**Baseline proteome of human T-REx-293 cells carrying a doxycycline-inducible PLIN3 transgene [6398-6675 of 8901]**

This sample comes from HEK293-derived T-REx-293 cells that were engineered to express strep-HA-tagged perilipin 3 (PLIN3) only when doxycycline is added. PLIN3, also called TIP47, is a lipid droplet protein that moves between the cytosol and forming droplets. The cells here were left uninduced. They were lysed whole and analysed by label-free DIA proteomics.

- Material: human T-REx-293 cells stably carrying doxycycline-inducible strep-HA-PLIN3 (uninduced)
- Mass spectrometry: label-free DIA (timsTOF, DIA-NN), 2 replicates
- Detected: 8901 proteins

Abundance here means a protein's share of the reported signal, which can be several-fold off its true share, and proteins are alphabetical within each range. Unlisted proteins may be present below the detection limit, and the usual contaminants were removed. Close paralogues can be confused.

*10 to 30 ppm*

| Symbol | Protein name |
| --- | --- |
| ABHD17A | Alpha/beta hydrolase domain-containing protein 17A |
| ABL1 | Tyrosine-protein kinase ABL1 |
| ADAMTS1 | A disintegrin and metalloproteinase with thrombospondin motifs 1 |
| ADCY9 | Adenylate cyclase type 9 |
| ADIPOR1 | Adiponectin receptor protein 1 |
| AHR | Aryl hydrocarbon receptor |
| AKAP13 | A-kinase anchor protein 13 |
| ALAD | Delta-aminolevulinic acid dehydratase |
| AMD1 | S-adenosylmethionine decarboxylase proenzyme |
| ANKRD50 | Ankyrin repeat domain-containing protein 50 |
| ANKRD54 | Ankyrin repeat domain-containing protein 54 |
| AP4B1 | AP-4 complex subunit beta-1 |
| APBB2 | Amyloid beta precursor protein binding family B member 2 |
| ARHGAP11A | Rho GTPase-activating protein 11A |
| ARHGAP12 | Rho GTPase-activating protein 12 |
| ARHGAP27 | Rho GTPase-activating protein 27 |
| ARHGAP39 | Rho GTPase-activating protein 39 |
| ARHGAP8 | Rho GTPase-activating protein 8 |
| ARL5A | ADP-ribosylation factor-like protein 5A |
| ARL6 | ADP-ribosylation factor-like protein 6 |
| ARRB1 | Beta-arrestin-1 |
| ASXL2 | Putative Polycomb group protein ASXL2 |
| ATG2A | Autophagy-related protein 2 homolog A |
| ATL3 | Atlastin-3 |
| ATP8A1 | Phospholipid-transporting ATPase IA |
| ATPSCKMT | ATP synthase subunit C lysine N-methyltransferase |
| ATXN1L | Ataxin-1-like |
| BCL2L12 | Bcl-2-like protein 12 |
| BLOC1S4 | Biogenesis of lysosome-related organelles complex 1 subunit 4 |
| BLTP3B | Bridge-like lipid transfer protein family member 3B |
| BMPR1A | Bone morphogenetic protein receptor type-1A |
| BRCA2 | Breast cancer type 2 susceptibility protein |
| C19orf25 | UPF0449 protein C19orf25 |
| C1GALT1C1 | C1GALT1-specific chaperone 1 |
| C1orf43 | Protein C1orf43 |
| C2CD4C | C2 calcium-dependent domain-containing protein 4C |
| C3orf33 | Protein C3orf33 |
| C4A | Complement C4-A |
| CA5B | Carbonic anhydrase 5B, mitochondrial |
| CAMK4 | Calcium/calmodulin-dependent protein kinase type IV |
| CAMKK2 | Calcium/calmodulin-dependent protein kinase kinase 2 |
| CASKIN2 | Caskin-2 |
| CBR4 | 3-oxoacyl-[acyl-carrier-protein] reductase |
| CCNT2 | Cyclin-T2 |
| CD320 | CD320 antigen |
| CDPF1 | Cysteine-rich DPF motif domain-containing protein 1 |
| CDR2L | Cerebellar degeneration-related protein 2-like |
| CENPP | Centromere protein P |
| CEP63 | Centrosomal protein of 63 kDa |
| CERS1 | Ceramide synthase 1 |
| CIBAR1 | CBY1-interacting BAR domain-containing protein 1 |
| CIC | Protein capicua homolog |
| CKAP2L | Cytoskeleton-associated protein 2-like |
| CLMN | Calmin |
| CLN3 | Battenin |
| CLYBL | Citramalyl-CoA lyase, mitochondrial |
| CMTM3 | CKLF-like MARVEL transmembrane domain-containing protein 3 |
| CNTNAP1 | Contactin-associated protein 1 |
| CPS1 | Carbamoyl-phosphate synthase [ammonia], mitochondrial |
| CXorf38 | Uncharacterized protein CXorf38 |
| CYB561D2 | Transmembrane reductase CYB561D2 |
| CYLD | Ubiquitin carboxyl-terminal hydrolase CYLD |
| CYP2S1 | Cytochrome P450 2S1 |
| CYREN | Cell cycle regulator of non-homologous end joining |
| DENND1A | DENN domain-containing protein 1A |
| DLG5 | Disks large homolog 5 |
| DLGAP4 | Disks large-associated protein 4 |
| DNLZ | DNL-type zinc finger protein |
| DOCK1 | Dedicator of cytokinesis protein 1 |
| DPAGT1 | UDP-N-acetylglucosamine--dolichyl-phosphate N-acetylglucosaminephosphotransferase |
| DUSP14 | Dual specificity protein phosphatase 14 |
| DVL1 | Segment polarity protein dishevelled homolog DVL-1 |
| DYNC2I1 | Cytoplasmic dynein 2 intermediate chain 1 |
| EIF2AK3 | Eukaryotic translation initiation factor 2-alpha kinase 3 |
| ELF1 | ETS-related transcription factor Elf-1 |
| EPHA4 | Ephrin type-A receptor 4 |
| EPHX4 | Epoxide hydrolase 4 |
| ERF | ETS domain-containing transcription factor ERF |
| FAM118B | Protein FAM118B |
| FAM168A | Protein FAM168A |
| FAM83B | Protein FAM83B |
| FAM83H | Protein FAM83H |
| FBXO30 | F-box only protein 30 |
| FBXW8 | F-box/WD repeat-containing protein 8 |
| FCGRT | IgG receptor FcRn large subunit p51 |
| FGFR1OP2 | FGFR1 oncogene partner 2 |
| FHL2 | Four and a half LIM domains protein 2 |
| FRAS1 | Extracellular matrix organizing protein FRAS1 |
| GALNT4 | Polypeptide N-acetylgalactosaminyltransferase 4 |
| GFER | FAD-linked sulfhydryl oxidase ALR |
| GKAP1 | G kinase-anchoring protein 1 |
| GNB5 | Guanine nucleotide-binding protein subunit beta-5 |
| GNG5 | Guanine nucleotide-binding protein G(I)/G(S)/G(O) subunit gamma-5 |
| GOLGA6L22 | Golgin subfamily A member 6-like protein 22 |
| GORASP1 | Golgi reassembly-stacking protein 1 |
| GRB10 | Growth factor receptor-bound protein 10 |
| HEATR5A | HEAT repeat-containing protein 5A |
| HOMER2 | Homer protein homolog 2 |
| HOXD13 | Homeobox protein Hox-D13 |
| HPD | 4-hydroxyphenylpyruvate dioxygenase |
| HPS3 | BLOC-2 complex member HPS3 |
| IFT52 | Intraflagellar transport protein 52 homolog |
| IL18 | Interleukin-18 |
| INO80C | INO80 complex subunit C |
| INTS8 | Integrator complex subunit 8 |
| IVNS1ABP | Influenza virus NS1A-binding protein |
| KATNAL1 | Katanin p60 ATPase-containing subunit A-like 1 |
| KCTD6 | BTB/POZ domain-containing protein KCTD6 |
| KDM1B | Lysine-specific histone demethylase 2 |
| KDM3A | Lysine-specific demethylase 3A |
| KIAA1217 | Sickle tail protein homolog |
| KLHL11 | Kelch-like protein 11 |
| KLHL26 | Kelch-like protein 26 |
| KRAS | GTPase KRas |
| LAMA4 | Laminin subunit alpha-4 |
| LDB1 | LIM domain-binding protein 1 |
| LDLRAP1 | Low density lipoprotein receptor adapter protein 1 |
| LHPP | Phospholysine phosphohistidine inorganic pyrophosphate phosphatase |
| LMF2 | Lipase maturation factor 2 |
| LPCAT4 | Lysophospholipid acyltransferase LPCAT4 |
| LRCH3 | DISP complex protein LRCH3 |
| LRCH4 | Leucine-rich repeat and calponin homology domain-containing protein 4 |
| LRFN3 | Leucine-rich repeat and fibronectin type-III domain-containing protein 3 |
| LRP8 | Low-density lipoprotein receptor-related protein 8 |
| MAN2A2 | Alpha-mannosidase 2x |
| MANBA | Beta-mannosidase |
| MANBAL | Protein MANBAL |
| MANEAL | Glycoprotein endo-alpha-1,2-mannosidase-like protein |
| MAP7D2 | MAP7 domain-containing protein 2 |
| MAPK7 | Mitogen-activated protein kinase 7 |
| MAPKAPK2 | MAP kinase-activated protein kinase 2 |
| MAPKAPK3 | MAP kinase-activated protein kinase 3 |
| MAPRE3 | Microtubule-associated protein RP/EB family member 3 |
| MASTL | Serine/threonine-protein kinase greatwall |
| MBD6 | Methyl-CpG-binding domain protein 6 |
| MED26 | Mediator of RNA polymerase II transcription subunit 26 |
| MED31 | Mediator of RNA polymerase II transcription subunit 31 |
| MEX3A | RNA-binding protein MEX3A |
| MFAP3 | Microfibril-associated glycoprotein 3 |
| MGRN1 | E3 ubiquitin-protein ligase MGRN1 |
| MIEN1 | Migration and invasion enhancer 1 |
| MLF1 | Myeloid leukemia factor 1 |
| MLKL | Mixed lineage kinase domain-like protein |
| MMACHC | Cyanocobalamin reductase / alkylcobalamin dealkylase |
| MTFMT | Methionyl-tRNA formyltransferase, mitochondrial |
| MTG2 | Mitochondrial ribosome-associated GTPase 2 |
| MTSS2 | Protein MTSS 2 |
| N4BP1 | NEDD4-binding protein 1 |
| NAT1 | Arylamine N-acetyltransferase 1 |
| NBEAL2 | Neurobeachin-like protein 2 |
| NBR1 | Next to BRCA1 gene 1 protein |
| NDUFA3 | NADH dehydrogenase [ubiquinone] 1 alpha subcomplex subunit 3 |
| NES | Nestin |
| NFKBIE | NF-kappa-B inhibitor epsilon |
| NFRKB | Nuclear factor related to kappa-B-binding protein |
| NKAPD1 | Uncharacterized protein NKAPD1 |
| OAS3 | 2'-5'-oligoadenylate synthase 3 |
| ODF2 | Outer dense fiber protein 2 |
| OSBPL1A | Oxysterol-binding protein-related protein 1 |
| OTUB2 | Ubiquitin thioesterase OTUB2 |
| PAAT | ATPase PAAT |
| PAFAH2 | Platelet-activating factor acetylhydrolase 2, cytoplasmic |
| PAG1 | Phosphoprotein associated with glycosphingolipid-enriched microdomains 1 |
| PANK3 | Pantothenate kinase 3 |
| PARP16 | Protein mono-ADP-ribosyltransferase PARP16 |
| PCBD2 | Pterin-4-alpha-carbinolamine dehydratase 2 |
| PCIF1 | mRNA (2'-O-methyladenosine-N(6)-)-methyltransferase |
| PDLIM2 | PDZ and LIM domain protein 2 |
| PER3 | Period circadian protein homolog 3 |
| PEX19 | Peroxisomal biogenesis factor 19 |
| PHACTR2 | Phosphatase and actin regulator 2 |
| PI4K2B | Phosphatidylinositol 4-kinase type 2-beta |
| PIGA | Phosphatidylinositol N-acetylglucosaminyltransferase subunit A |
| PIGN | GPI ethanolamine phosphate transferase 1 |
| PIGQ | Phosphatidylinositol N-acetylglucosaminyltransferase subunit Q |
| PIKFYVE | 1-phosphatidylinositol 3-phosphate 5-kinase |
| PJA2 | E3 ubiquitin-protein ligase Praja-2 |
| PLCL2 | Inactive phospholipase C-like protein 2 |
| PLEKHG3 | Pleckstrin homology domain-containing family G member 3 |
| POMGNT1 | Protein O-linked-mannose beta-1,2-N-acetylglucosaminyltransferase 1 |
| PPM1E | Protein phosphatase 1E |
| PPM1H | Protein phosphatase 1H |
| PPP1R11 | E3 ubiquitin-protein ligase PPP1R11 |
| PPP3R1 | Calcineurin subunit B type 1 |
| PPTC7 | Protein phosphatase PTC7 homolog |
| PRDM2 | PR domain zinc finger protein 2 |
| PRKCB | Protein kinase C beta type |
| PRKD1 | Serine/threonine-protein kinase D1 |
| PRKD2 | Serine/threonine-protein kinase D2 |
| PRMT6 | Protein arginine N-methyltransferase 6 |
| PSD3 | PH and SEC7 domain-containing protein 3 |
| PTEN | Phosphatidylinositol 3,4,5-trisphosphate 3-phosphatase and dual-specificity protein phosphatase PTEN |
| PTPN3 | Tyrosine-protein phosphatase non-receptor type 3 |
| PTPRS | Receptor-type tyrosine-protein phosphatase S |
| PUSL1 | tRNA pseudouridine synthase-like 1 |
| PXK | PX domain-containing protein kinase-like protein |
| PXMP2 | Peroxisomal membrane protein 2 |
| QSOX1 | Sulfhydryl oxidase 1 |
| RAB11FIP2 | Rab11 family-interacting protein 2 |
| RAB6D/RAB6C | Ras-related protein Rab-6D |
| RAD9A | Cell cycle checkpoint control protein RAD9A |
| RAPH1 | Ras-associated and pleckstrin homology domains-containing protein 1 |
| RASSF8 | Ras association domain-containing protein 8 |
| RC3H2 | Roquin-2 |
| REEP3 | Receptor expression-enhancing protein 3 |
| RERE | Arginine-glutamic acid dipeptide repeats protein |
| RHOBTB3 | Rho-related BTB domain-containing protein 3 |
| RIC8B | Chaperone Ric-8B |
| RIGI | Antiviral innate immune response receptor RIG-I |
| RND3 | Rho-related GTP-binding protein RhoE |
| RNF187 | E3 ubiquitin-protein ligase RNF187 |
| ROR2 | Tyrosine-protein kinase transmembrane receptor ROR2 |
| RUNX3 | Runt-related transcription factor 3 |
| SALL2 | Sal-like protein 2 |
| SARAF | Store-operated calcium entry-associated regulatory factor |
| SC5D | Lathosterol oxidase |
| SCAP | Sterol regulatory element-binding protein cleavage-activating protein |
| SCN3A | Sodium channel protein type 3 subunit alpha |
| SEC14L2 | SEC14-like protein 2 |
| SEL1L2 | Protein sel-1 homolog 2 |
| SERF1A | Small EDRK-rich factor 1 |
| SERPINE1 | Plasminogen activator inhibitor 1 |
| SGK3 | Serine/threonine-protein kinase Sgk3 |
| SGO1 | Shugoshin 1 |
| SH3BP1 | SH3 domain-binding protein 1 |
| SIKE1 | Suppressor of IKBKE 1 |
| SIRPA | Tyrosine-protein phosphatase non-receptor type substrate 1 |
| SLC20A1 | Sodium-dependent phosphate transporter 1 |
| SLC22A5 | Organic cation/carnitine transporter 2 |
| SLC47A1 | Multidrug and toxin extrusion protein 1 |
| SLC9A1 | Sodium/hydrogen exchanger 1 |
| SMYD3 | Histone-lysine N-methyltransferase SMYD3 |
| SNTB1 | Beta-1-syntrophin |
| SNX24 | Sorting nexin-24 |
| SOWAHC | Ankyrin repeat domain-containing protein SOWAHC |
| SPG7 | Mitochondrial inner membrane m-AAA protease component paraplegin |
| SREBF2 | Sterol regulatory element-binding protein 2 |
| SRSF12 | Serine/arginine-rich splicing factor 12 |
| ST3GAL4 | CMP-N-acetylneuraminate-beta-galactosamide-alpha-2,3-sialyltransferase 4 |
| STAT2 | Signal transducer and activator of transcription 2 |
| STING1 | Stimulator of interferon genes protein |
| STXBP5 | Syntaxin-binding protein 5 |
| SUPT20H | Transcription factor SPT20 homolog |
| SUPT3H | Transcription initiation protein SPT3 homolog |
| TAF3 | Transcription initiation factor TFIID subunit 3 |
| TCF12 | Transcription factor 12 |
| TCF4 | Transcription factor 4 |
| TENT2 | Poly(A) RNA polymerase GLD2 |
| TESC | Calcineurin B homologous protein 3 |
| TFE3 | Transcription factor E3 |
| TIMM8A | Mitochondrial import inner membrane translocase subunit Tim8 A |
| TMEM131 | Transmembrane protein 131 |
| TMEM161A | Transmembrane protein 161A |
| TP73 | Tumor protein p73 |
| TPRN | Taperin |
| TRAF4 | TNF receptor-associated factor 4 |
| TRAPPC10 | Trafficking protein particle complex subunit 10 |
| TRAPPC9 | Trafficking protein particle complex subunit 9 |
| TRIM21 | E3 ubiquitin-protein ligase TRIM21 |
| TRIP10 | Cdc42-interacting protein 4 |
| TRMT10A | tRNA methyltransferase 10 homolog A |
| TRPS1 | Zinc finger transcription factor Trps1 |
| TTC33 | Tetratricopeptide repeat protein 33 |
| TTC39A | Tetratricopeptide repeat protein 39A |
| TTLL4 | Tubulin monoglutamylase TTLL4 |
| TTPAL | Alpha-tocopherol transfer protein-like |
| TUBGCP5 | Gamma-tubulin complex component 5 |
| TXNL4B | Thioredoxin-like protein 4B |
| TXNRD3 | Thioredoxin reductase 3 |
| UBXN10 | UBX domain-containing protein 10 |
| USPL1 | SUMO-specific isopeptidase USPL1 |
| WDR59 | GATOR2 complex protein WDR59 |
| WWP1 | NEDD4-like E3 ubiquitin-protein ligase WWP1 |
| ZNF217 | Zinc finger protein 217 |
| ZNF483 | Zinc finger protein 483 |
| ZNF516 | Zinc finger protein 516 |
| ZNF580 | Zinc finger protein 580 |
| ZNFX1 | NFX1-type zinc finger-containing protein 1 |